Cricetulus griseus I79_021338 COP9 signalosome complex subunit 5 [G3ICE3]

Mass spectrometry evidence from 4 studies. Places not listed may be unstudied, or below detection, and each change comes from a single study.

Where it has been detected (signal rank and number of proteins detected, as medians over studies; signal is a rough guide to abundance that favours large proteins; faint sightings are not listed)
CHO-K1 cells [#1700 of 4400 (3 studies, 1300 to 2400)]
V79 cells [#1500 of 2200 (1 study)]
CHO-K1GS cells [#2300 of 4700 (1 study)]